**PAP2 – Probable plastid-lipid-associated protein 2, chloroplastic, Oryza sativa**

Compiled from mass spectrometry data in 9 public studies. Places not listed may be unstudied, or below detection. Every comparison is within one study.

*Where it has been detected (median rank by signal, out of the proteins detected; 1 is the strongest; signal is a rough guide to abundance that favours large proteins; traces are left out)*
• leaf (Oryza sativa with Magnaporthe oryzae)	rank 81 of 2300 (1 study)
• leaf	rank 450 of 6200 (7 studies, 120 to 1300)
• seedling	rank 510 of 4200 (1 study)
• shoot (Oryza sativa with Rhizoctonia solani)	rank 900 of 4300 (1 study)
• shoot	rank 900 of 4300 (1 study)
• seed	rank 2200 of 6000 (1 study)

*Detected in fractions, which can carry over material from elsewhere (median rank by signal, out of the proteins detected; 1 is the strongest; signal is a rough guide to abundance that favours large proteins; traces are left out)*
• shoot, extracellular vesicles (Oryza sativa with Rhizoctonia solani)	rank 640 of 3300 (1 study)

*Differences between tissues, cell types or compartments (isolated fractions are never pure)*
• seed vs leaf [Oryza sativa]: 3.6x lower (n=3)